Title: COX assembly mitochondrial protein (TCDM_14188), Trypanosoma cruzi [V5B834]

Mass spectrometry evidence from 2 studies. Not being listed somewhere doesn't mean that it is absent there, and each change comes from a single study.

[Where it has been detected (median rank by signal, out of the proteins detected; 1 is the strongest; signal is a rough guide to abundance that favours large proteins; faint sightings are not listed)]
cultured cells: no. 1600 of 3400 (2 studies, 1200 to 1900)

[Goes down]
metacyclic trypomastigotes vs epimastigotes — Trypanosoma cruzi Sylvio X10 metacyclic trypomastigotes purified from culture vs Trypanosoma cruzi Sylvio X10 epimastigotes from axenic culture — 1.7x (n=4)
amastigotes vs epimastigotes — Trypanosoma cruzi Sylvio X10 amastigotes purified from infected H9-C2 cardiomyocyte cultures vs Trypanosoma cruzi Sylvio X10 epimastigotes from axenic culture — 2.6x (n=4)
cell-derived trypomastigotes vs epimastigotes — Trypanosoma cruzi Sylvio X10 cell culture-derived trypomastigotes from infected H9-C2 cardiomyocyte cultures vs Trypanosoma cruzi Sylvio X10 epimastigotes from axenic culture — 2.1x (n=4)